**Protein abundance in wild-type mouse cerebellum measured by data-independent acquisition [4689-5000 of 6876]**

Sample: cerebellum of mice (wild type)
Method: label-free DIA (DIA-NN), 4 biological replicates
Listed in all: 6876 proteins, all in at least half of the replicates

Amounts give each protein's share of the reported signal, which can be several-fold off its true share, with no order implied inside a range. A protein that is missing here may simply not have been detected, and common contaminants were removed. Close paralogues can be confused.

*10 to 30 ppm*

| gene | description |
| --- | --- |
| Aatf | Protein AATF |
| Abca2 | ATP-binding cassette sub-family A member 2 |
| Abca5 | Cholesterol transporter ABCA5 |
| Abcg1 | ATP-binding cassette sub-family G member 1 |
| Abl2 | Tyrosine-protein kinase ABL2 |
| Acox3 | Peroxisomal acyl-coenzyme A oxidase 3 |
| Adgrb1 | Adhesion G protein-coupled receptor B1 |
| Adgrb3 | Adhesion G protein-coupled receptor B3 |
| Afap1l2 | Actin filament-associated protein 1-like 2 |
| Agps | Alkyldihydroxyacetonephosphate synthase, peroxisomal |
| Ak5 | Adenylate kinase isoenzyme 5 |
| Aktip | AKT-interacting protein |
| Aldh1a2 | Retinal dehydrogenase 2 |
| Alkbh5 | RNA demethylase ALKBH5 |
| Amz2 | Archaemetzincin-2 |
| Ankh | Mineralization regulator ANKH |
| Ankib1 | Ankyrin repeat and IBR domain-containing protein 1 |
| Ankrd40 | Ankyrin repeat domain-containing protein 40 |
| Anks1a | Ankyrin repeat and SAM domain-containing protein 1A |
| Ap1ar | AP1AR |
| Arhgef18 | Rho guanine nucleotide exchange factor 18 |
| Arid2 | AT-rich interactive domain-containing protein 2 |
| Astn1 | Astrotactin-1 |
| Atg2a | Autophagy-related protein 2 homolog A |
| Atxn1l | Ataxin-1-like |
| Bahcc1 | BAH and coiled-coil domain-containing protein 1 |
| Bak1 | Bcl-2 homologous antagonist/killer |
| Bicra | BRD4-interacting chromatin-remodeling complex-associated protein |
| Brinp1 | BMP/retinoic acid-inducible neural-specific protein 1 |
| Bsdc1 | BSD domain-containing protein 1 |
| Ca14 | Carbonic anhydrase 14 |
| Camk1d | Calcium/calmodulin-dependent protein kinase type 1D |
| Camkk1 | Calcium/calmodulin-dependent protein kinase kinase 1 |
| Cbarp | Voltage-dependent calcium channel beta subunit-associated regulatory protein |
| Ccdc12 | Coiled-coil domain-containing protein 12 |
| Ccdc167 | Coiled-coil domain-containing protein 167 |
| Ccdc91 | Coiled-coil domain-containing protein 91 |
| Cdc42ep2 | Cdc42 effector protein 2 |
| Cdkal1 | Threonylcarbamoyladenosine tRNA methylthiotransferase |
| Cdr2l | Cerebellar degeneration-related protein 2-like |
| Cep250 | Centrosome-associated protein CEP250 |
| Cert1 | Ceramide transfer protein |
| Chga | Chromogranin-A |
| Chka | Choline kinase alpha |
| Chlsn | Cholesin |
| Ciao2a | Cytosolic iron-sulfur assembly component 2A |
| Ciao2b | Cytosolic iron-sulfur assembly component 2B |
| Cit | Citron Rho-interacting kinase |
| Cntn6 | Contactin-6 |
| Coa7 | Cytochrome c oxidase assembly factor 7 |
| Cog8 | Conserved oligomeric Golgi complex subunit 8 |
| Commd4 | COMM domain-containing protein 4 |
| Commd5 | COMM domain-containing protein 5 |
| Coq5 | 2-methoxy-6-polyprenyl-1,4-benzoquinol methylase, mitochondrial |
| Cox18 | Cytochrome c oxidase assembly protein COX18, mitochondrial |
| Cp | Ceruloplasmin |
| Cracd | Capping protein-inhibiting regulator of actin dynamics |
| Creg1 | Protein CREG1 |
| Crppa | D-ribitol-5-phosphate cytidylyltransferase |
| Ctsa | Lysosomal protective protein |
| Cyb5r4 | Cytochrome b5 reductase 4 |
| Cyp20a1 | Cytochrome P450 20A1 |
| Cystm1 | Cysteine-rich and transmembrane domain-containing protein 1 |
| Dbr1 | Lariat debranching enzyme |
| Ddo | D-aspartate oxidase |
| Ddx47 | Probable ATP-dependent RNA helicase DDX47 |
| Des | Desmin |
| Dhfr | Dihydrofolate reductase |
| Dhx29 | ATP-dependent RNA helicase DHX29 |
| Diaph2 | Protein diaphanous homolog 2 |
| Dmwd | Dystrophia myotonica WD repeat-containing protein |
| Dpp9 | Dipeptidyl peptidase 9 |
| Dtd2 | D-aminoacyl-tRNA deacylase 2 |
| Dusp23 | Dual specificity protein phosphatase 23 |
| Dvl1 | Segment polarity protein dishevelled homolog DVL-1 |
| Ehbp1 | EH domain-binding protein 1 |
| Ehd2 | EH domain-containing protein 2 |
| Elfn2 | Protein phosphatase 1 regulatory subunit 29 |
| Elovl4 | Very long chain fatty acid elongase 4 |
| Eml3 | Echinoderm microtubule-associated protein-like 3 |
| Fam120b | Constitutive coactivator of peroxisome proliferator-activated receptor gamma |
| Fam171b | Protein FAM171B |
| Fam210a | Protein FAM210A |
| Fam234b | Protein FAM234B |
| Fam3c | Protein FAM3C |
| Fbxo21 | F-box only protein 21 |
| Fbxo7 | F-box only protein 7 |
| Fez1 | Fasciculation and elongation protein zeta-1 |
| Fhip2a | FHF complex subunit HOOK interacting protein 2A |
| Fkbp5 | Peptidyl-prolyl cis-trans isomerase FKBP5 |
| Flnc | Filamin-C |
| Flywch2 | FLYWCH family member 2 |
| Ftl1 | Ferritin light chain 1 |
| Fut9 | 4-galactosyl-N-acetylglucosaminide 3-alpha-L-fucosyltransferase 9 |
| Galnt17 | Polypeptide N-acetylgalactosaminyltransferase 17 |
| Gatad2a | Transcriptional repressor p66 alpha |
| Glmn | Glomulin |
| Gna12 | Guanine nucleotide-binding protein subunit alpha-12 |
| Gnpat | Dihydroxyacetone phosphate acyltransferase |
| Golga1 | Golgin subfamily A member 1 |
| Gosr1 | Golgi SNAP receptor complex member 1 |
| Gramd4 | GRAM domain-containing protein 4 |
| Grik3 | Glutamate receptor ionotropic, kainate 3 |
| Gstm7 | Glutathione S-transferase Mu 7 |
| Gtf3c5 | General transcription factor 3C polypeptide 5 |
| Gtpbp4 | GTP-binding protein 4 |
| Heatr3 | HEAT repeat-containing protein 3 |
| Herc4 | Probable E3 ubiquitin-protein ligase HERC4 |
| Hif1an | Hypoxia-inducible factor 1-alpha inhibitor |
| Hmgn5 | High mobility group nucleosome-binding domain-containing protein 5 |
| Hpf1 | Histone PARylation factor 1 |
| Hs1bp3 | HCLS1-binding protein 3 |
| Hyi | Putative hydroxypyruvate isomerase |
| Ica1 | Islet cell autoantigen 1 |
| Igsf11 | Immunoglobulin superfamily member 11 |
| Inpp4b | Type II inositol 3,4-bisphosphate 4-phosphatase |
| Ints14 | Integrator complex subunit 14 |
| Ints5 | Integrator complex subunit 5 |
| Ip6k1 | Inositol hexakisphosphate kinase 1 |
| Iqgap1 | Ras GTPase-activating-like protein IQGAP1 |
| Itga5 | Integrin alpha-5 |
| Itih5 | Inter-alpha-trypsin inhibitor heavy chain H5 |
| Jakmip1 | Janus kinase and microtubule-interacting protein 1 |
| Kbtbd2 | Kelch repeat and BTB domain-containing protein 2 |
| Kcnt1 | Potassium channel subfamily T member 1 |
| Kidins220 | Kinase D-interacting substrate 220 |
| Kif13b | Kinesin family member 13B |
| Klc4 | Kinesin light chain 4 |
| Krt8 | Keratin, type II cytoskeletal 8 |
| Larp6 | La-related protein 6 |
| Lclat1 | Lysocardiolipin acyltransferase 1 |
| Lima1 | LIM domain and actin-binding protein 1 |
| Lmf1 | Lipase maturation factor 1 |
| Lmtk2 | Serine/threonine-protein kinase LMTK2 |
| Lpar1 | Lysophosphatidic acid receptor 1 |
| Lrig1 | Leucine-rich repeats and immunoglobulin-like domains protein 1 |
| Lyst | Lysosomal-trafficking regulator |
| Mad2l1 | Mitotic spindle assembly checkpoint protein MAD2A |
| Mafg | Transcription factor MafG |
| Man2a2 | Alpha-mannosidase 2x |
| Mansc4 | MANSC domain-containing protein 4 |
| Map3k12 | Mitogen-activated protein kinase kinase kinase 12 |
| Mapk8 | Mitogen-activated protein kinase 8 |
| Mb21d2 | Nucleotidyltransferase MB21D2 |
| Mctp1 | Multiple C2 and transmembrane domain-containing protein 1 |
| Megf11 | Multiple epidermal growth factor-like domains protein 11 |
| Men1 | Menin |
| Mettl16 | RNA N(6)-adenosine-methyltransferase METTL16 |
| Mettl3 | N(6)-adenosine-methyltransferase catalytic subunit METTL3 |
| Mfap3l | Microfibrillar-associated protein 3-like |
| Mocs3 | Adenylyltransferase and sulfurtransferase MOCS3 |
| Mpp7 | MAGUK p55 subfamily member 7 |
| Mpv17 | Mitochondrial inner membrane protein Mpv17 |
| Mrpl54 | Large ribosomal subunit protein mL54 |
| Mrps11 | Small ribosomal subunit protein uS11m |
| Mrps24 | Small ribosomal subunit protein uS3m |
| Msh2 | DNA mismatch repair protein Msh2 |
| Msl1 | Male-specific lethal 1 homolog |
| Mtpap | Poly(A) RNA polymerase, mitochondrial |
| Natd1 | Protein NATD1 |
| Ncoa2 | Nuclear receptor coactivator 2 |
| Ncoa7 | Nuclear receptor coactivator 7 |
| Ndn | Necdin |
| Nelfa | Negative elongation factor A |
| Neto2 | Neuropilin and tolloid-like protein 2 |
| Nfatc2ip | NFATC2-interacting protein |
| Nfkb1 | Nuclear factor NF-kappa-B p105 subunit |
| Nfyb | Nuclear transcription factor Y subunit beta |
| Nhsl1 | NHS-like protein 1 |
| Nob1 | RNA-binding protein NOB1 |
| Nrm | Nurim |
| Nt5e | 5'-nucleotidase |
| Ntmt1 | N-terminal Xaa-Pro-Lys N-methyltransferase 1 |
| Ntrk2 | BDNF/NT-3 growth factors receptor |
| Nucb2 | Nucleobindin-2 |
| Nudcd1 | NudC domain-containing protein 1 |
| Nup107 | Nuclear pore complex protein Nup107 |
| Nup43 | Nucleoporin Nup43 |
| Otud4 | OTU domain-containing protein 4 |
| Oxsm | 3-oxoacyl-[acyl-carrier-protein] synthase, mitochondrial |
| P2rx7 | P2X purinoceptor 7 |
| P4htm | Transmembrane prolyl 4-hydroxylase |
| Pak1ip1 | p21-activated protein kinase-interacting protein 1 |
| Pals1 | Protein PALS1 |
| Paqr4 | Progestin and adipoQ receptor family member 4 |
| Pdcd4 | Programmed cell death protein 4 |
| Pdlim1 | PDZ and LIM domain protein 1 |
| Pdzd11 | PDZ domain-containing protein 11 |
| Phactr4 | Phosphatase and actin regulator 4 |
| Phf3 | PHD finger protein 3 |
| Pin4 | Peptidyl-prolyl cis-trans isomerase NIMA-interacting 4 |
| Pitpnm3 | Membrane-associated phosphatidylinositol transfer protein 3 |
| Pja2 | E3 ubiquitin-protein ligase Praja-2 |
| Plpp7 | Inactive phospholipid phosphatase 7 |
| Pnisr | Arginine/serine-rich protein PNISR |
| Pnpla6 | Patatin-like phospholipase domain-containing protein 6 |
| Polr1c | DNA-directed RNA polymerases I and III subunit RPAC1 |
| Polr2i | DNA-directed RNA polymerase II subunit RPB9 |
| Pop1 | Processing of 1, ribonuclease P/MRP family, (S. cerevisiae) |
| Ppm1k | Protein phosphatase Mn(2+)-dependent 1K |
| Ppp1r11 | E3 ubiquitin-protein ligase PPP1R11 |
| Ppp4r2 | Serine/threonine-protein phosphatase 4 regulatory subunit 2 |
| Prcp | Lysosomal Pro-X carboxypeptidase |
| Prelid3a | PRELI domain containing protein 3A |
| Prkaa2 | 5'-AMP-activated protein kinase catalytic subunit alpha-2 |
| Prkab1 | 5'-AMP-activated protein kinase subunit beta-1 |
| Prkab2 | 5'-AMP-activated protein kinase subunit beta-2 |
| Prorsd1 | Prolyl-tRNA synthetase associated domain-containing protein 1 |
| Prpf18 | Pre-mRNA-splicing factor 18 |
| Prpf40b | Pre-mRNA-processing factor 40 homolog B |
| Psme3ip1 | PSME3-interacting protein |
| Psmg2 | Proteasome assembly chaperone 2 |
| Psmg3 | Proteasome assembly chaperone 3 |
| Ptprn2 | Receptor-type tyrosine-protein phosphatase N2 |
| Ptprr | Receptor-type tyrosine-protein phosphatase R |
| Pxn | Paxillin |
| Q922M7 | Ashwin |
| Rab2b | Ras-related protein Rab-2B |
| Rab3d | Ras-related protein Rab-3D |
| Rabl3 | Rab-like protein 3 |
| Rbbp6 | E3 ubiquitin-protein ligase RBBP6 |
| Rbm33 | RNA-binding protein 33 |
| Reep6 | Receptor expression-enhancing protein 6 |
| Rell2 | RELT-like protein 2 |
| Reps2 | RalBP1-associated Eps domain-containing protein 2 |
| Rhbdf1 | Inactive rhomboid protein 1 |
| Ripor1 | Rho family-interacting cell polarization regulator 1 |
| Rmc1 | Regulator of MON1-CCZ1 complex |
| Rnf2 | E3 ubiquitin-protein ligase RING2 |
| Rnf25 | E3 ubiquitin-protein ligase RNF25 |
| Rsbn1 | Lysine-specific demethylase 9 |
| Rufy2 | RUN and FYVE domain-containing protein 2 |
| Samd4a | Protein Smaug homolog 1 |
| Sbno2 | Protein strawberry notch homolog 2 |
| Scaper | S phase cyclin A-associated protein in the ER |
| Scn8a | Sodium channel protein type 8 subunit alpha |
| Sec14l1 | SEC14-like protein 1 |
| Serpini1 | Neuroserpin |
| Sgpp1 | Sphingosine-1-phosphate phosphatase 1 |
| Sh3gl3 | Endophilin-A3 |
| Shroom2 | Protein Shroom2 |
| Slc20a1 | Sodium-dependent phosphate transporter 1 |
| Slc24a3 | Sodium/potassium/calcium exchanger 3 |
| Slc25a19 | Mitochondrial thiamine pyrophosphate carrier |
| Slc29a2 | Equilibrative nucleoside transporter 2 |
| Slc35b2 | Adenosine 3'-phospho 5'-phosphosulfate transporter 1 |
| Slmap | Sarcolemmal membrane-associated protein |
| Smad3 | Mothers against decapentaplegic homolog 3 |
| Snx13 | Sorting nexin-13 |
| Snx16 | Sorting nexin-16 |
| Sorcs2 | VPS10 domain-containing receptor SorCS2 |
| Stam2 | Signal transducing adapter molecule 2 |
| Stk38 | Serine/threonine-protein kinase 38 |
| Surf6 | Surfeit locus protein 6 |
| Svil | Supervillin |
| Syap1 | Synapse-associated protein 1 |
| Sypl1 | Synaptophysin-like protein 1 |
| Szrd1 | SUZ RNA-binding domain-containing |
| Taf15 | TAF15 RNA polymerase II, TATA box binding protein (TBP)-associated factor |
| Taf6l | TAF6-like RNA polymerase II p300/CBP-associated factor-associated factor 65 kDa subunit 6L |
| Tagln | Transgelin |
| Tasor | Protein TASOR |
| Tax1bp1 | Tax1-binding protein 1 homolog |
| Tbk1 | Serine/threonine-protein kinase TBK1 |
| Tcf25 | Ribosome quality control complex subunit TCF25 |
| Tenm1 | Teneurin-1 |
| Tfcp2 | Alpha-globin transcription factor CP2 |
| Thtpa | Thiamine-triphosphatase |
| Timm21 | Mitochondrial import inner membrane translocase subunit Tim21 |
| Timm8a1 | Mitochondrial import inner membrane translocase subunit Tim8 A |
| Tk2 | Thymidine kinase 2, mitochondrial |
| Tmem192 | Transmembrane protein 192 |
| Tmtc3 | Protein O-mannosyl-transferase TMTC3 |
| Top3b | DNA topoisomerase 3-beta-1 |
| Tor1b | Torsin-1B |
| Tp53bp2 | Apoptosis-stimulating of p53 protein 2 |
| Tprn | Taperin |
| Trabd | TraB domain-containing protein |
| Trappc11 | Trafficking protein particle complex subunit 11 |
| Tsc1 | Hamartin |
| Tssc4 | U5 small nuclear ribonucleoprotein TSSC4 |
| Ttc39c | Tetratricopeptide repeat protein 39C |
| Ttpal | Alpha-tocopherol transfer protein-like |
| Tubgcp4 | Gamma-tubulin complex component 4 |
| Tyw5 | tRNA wybutosine-synthesizing protein 5 |
| Uap1 | UDP-N-acetylhexosamine pyrophosphorylase |
| Ube3b | Ubiquitin-protein ligase E3B |
| Ubqln4 | Ubiquilin-4 |
| Uckl1 | Uridine-cytidine kinase-like 1 |
| Usp46 | Ubiquitin carboxyl-terminal hydrolase 46 |
| Usp6nl | USP6 N-terminal-like protein |
| Utrn | Utrophin |
| Vgf | Neurosecretory protein VGF |
| Vps41 | Vacuolar protein sorting-associated protein 41 homolog |
| Vti1a | Vesicle transport through interaction with t-SNAREs homolog 1A |
| Wdr41 | WD repeat-containing protein 41 |
| Wdr43 | WD repeat-containing protein 43 |
| Wdr70 | WD repeat-containing protein 70 |
| Wdr91 | WD repeat-containing protein 91 |
| Xpr1 | Solute carrier family 53 member 1 |
| Yipf3 | Protein YIPF3 |
| Zcrb1 | Zinc finger CCHC-type and RNA-binding motif-containing protein 1 |
| Zdhhc14 | Palmitoyltransferase ZDHHC14 |
| Zdhhc6 | Palmitoyltransferase ZDHHC6 |
| Zer1 | Protein zer-1 homolog |
| Zfand2b | AN1-type zinc finger protein 2B |
| Zic1 | Zinc finger protein ZIC 1 |
| Zmiz1 | Zinc finger MIZ domain-containing protein 1 |
| Zmynd11 | Zinc finger MYND domain-containing protein 11 |
| Znf521 | Zinc finger protein 521 |
| Znf593 | Zinc finger protein 593 |
| Znf687 | Zinc finger protein 687 |